Spinal cord lipids of mice with oligodendrocyte Myrf deletion versus Cre-negative controls, 12 weeks after tamoxifen

Tamoxifen activates Cre in mature oligodendrocytes of Plp1-iCKO-Myrf mice. Cre deletes Myrf, the transcription factor that maintains myelin gene expression, and demyelination follows. Cre-negative mice given the same tamoxifen keep their myelin. Whole spinal cords from both genotypes on control chow were compared.

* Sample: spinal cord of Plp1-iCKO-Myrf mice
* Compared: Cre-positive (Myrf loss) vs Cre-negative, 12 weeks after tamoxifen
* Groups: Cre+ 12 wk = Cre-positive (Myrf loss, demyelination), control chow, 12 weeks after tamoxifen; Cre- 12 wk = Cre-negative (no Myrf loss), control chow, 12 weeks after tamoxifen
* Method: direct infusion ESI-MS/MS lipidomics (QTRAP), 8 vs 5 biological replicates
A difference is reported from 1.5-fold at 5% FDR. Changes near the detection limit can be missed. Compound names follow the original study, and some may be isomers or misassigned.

Of 274 compounds tested, 35 were higher and 108 lower in “Cre+ 12 wk” than in “Cre- 12 wk”.

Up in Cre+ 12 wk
metabolite	fold
PS 32:1	35-fold
PS O-38:4	19-fold
PC 32:2	16-fold
PS O-38:3	7.3-fold
PS 36:4	6.2-fold
PC 34:4	4.8-fold
PS 44:4	4.5-fold
PC 30:1	4-fold
LPC 16:1	3.7-fold
PI 36:5	3.4-fold
PS O-40:4	3.1-fold
PC O-36:4	3-fold
PE 32:2	2.9-fold
PC O-38:5	2.9-fold
PS O-40:5	2.9-fold
PS 34:2	2.8-fold
PS 42:11	2.8-fold
PS 38:6	2.7-fold
PC O-32:2	2.5-fold
PC 36:5	2.4-fold
PC O-38:4	2.4-fold
PS 34:1	2.3-fold
PC 32:1	2.2-fold
PC O-36:5	2-fold
PS 38:4	1.9-fold
PC O-32:0	1.9-fold
PS 36:3	1.9-fold
PE 36:5	1.9-fold
PS O-34:1	1.8-fold
PE 32:1	1.7-fold
SM 18:1;O2/16:0	1.7-fold
PC 34:3	1.7-fold
LPC 20:4	1.6-fold
PS 38:5	1.5-fold
PC O-40:6	1.5-fold

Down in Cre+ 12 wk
metabolite	fold
PA 38:2	34-fold
PC 38:2	12-fold
PE 38:2	11-fold
PE 40:5	9.2-fold
PC 38:0	8.6-fold
PE 40:2	8.5-fold
PE O-40:2	7.9-fold
PE O-38:2	7.4-fold
PE O-38:1	7.4-fold
PE O-40:3	7.4-fold
PA 36:2	6.7-fold
PE 38:1	6.2-fold
PA 34:1	5.6-fold
PE O-38:3	5.6-fold
PA 38:3	5-fold
PA 38:5	4.9-fold
PE O-36:0	4.4-fold
PI 40:5	4.2-fold
PS 38:1	4-fold
PC 40:2	4-fold
PC 44:7	4-fold
PE 40:3	3.9-fold
PE O-36:1	3.8-fold
PI 38:1	3.8-fold
PA 40:5	3.8-fold
PE O-36:2	3.5-fold
PC O-38:2	3.5-fold
PE O-34:0	3.3-fold
PC 44:9	3.2-fold
PC 38:1	3.2-fold
PA 36:4	3.2-fold
PS 44:7	3.2-fold
SM 18:1;O2/22:1	3.1-fold
PC O-40:2	3-fold
PS 38:2	3-fold
PA 36:3	3-fold
PC 44:2	3-fold
LPC 20:1	3-fold
PI 40:2	2.9-fold
PE O-34:1	2.9-fold
PC 42:2	2.9-fold
PA 38:4	2.9-fold
PE 36:1	2.9-fold
PE 40:8	2.8-fold
PE O-34:2	2.8-fold
PI 38:2	2.8-fold
PE 42:5	2.7-fold
PC O-40:3	2.7-fold
PE 44:7	2.7-fold
PC 42:5	2.6-fold
PS 40:2	2.6-fold
PE O-36:3	2.6-fold
PE 42:2	2.6-fold
PC O-38:3	2.6-fold
PC 42:3	2.5-fold
PE 42:4	2.5-fold
PE O-40:5	2.5-fold
PC 44:8	2.5-fold
PA 34:2	2.5-fold
PE 36:2	2.4-fold
PI 40:4	2.4-fold
PI 36:1	2.3-fold
PS 34:0	2.3-fold
PI 36:2	2.2-fold
PC 44:3	2.2-fold
PI 38:5	2.2-fold
PC 40:5	2.2-fold
PC 42:7	2.1-fold
PA 32:0	2.1-fold
LPC 20:0	2.1-fold
PC 36:2	2.1-fold
PS O-40:2	2.1-fold
PS O-38:1	2-fold
PC 36:1	2-fold
SM 18:1;O2/24:1	2-fold
PE 42:7	2-fold
LPE 20:0	1.9-fold
SM 18:1;O2/18:1	1.9-fold
PC O-36:2	1.9-fold
PS 42:7	1.9-fold
PC 40:3	1.9-fold
PS 40:1	1.9-fold
PC 42:8	1.8-fold
PE 40:4	1.8-fold
PC 42:9	1.8-fold
PC 44:5	1.8-fold
PC 42:4	1.8-fold
PS 36:1	1.8-fold
PS 40:3	1.8-fold
PS 40:8	1.7-fold
LPE 18:1	1.7-fold
PS 36:2	1.7-fold
PC 40:8	1.7-fold
LPC 18:1	1.6-fold
SM 18:1;O2/24:0	1.6-fold
PS O-38:6	1.6-fold
PE 42:9	1.6-fold
PC 40:4	1.6-fold
PC O-38:1	1.6-fold
PE O-40:4	1.6-fold
PC 44:4	1.6-fold
PS 44:10	1.6-fold
PI 40:7	1.6-fold
PS 42:6	1.5-fold
PE O-32:1	1.5-fold
PI 34:1	1.5-fold
PE 38:5	1.5-fold
PE 44:10	1.5-fold

The falls concentrate in ether-linked PE (PE O-38:1, O-38:2, O-40:2, O-40:3) and in PE, PC and PA species with long saturated or monounsaturated chains, all typical of myelin membranes. The rises are mostly in polyunsaturated or short-chain PC and PS. Because whole tissue was analysed, some of these shifts reflect the loss of myelin relative to other cell membranes.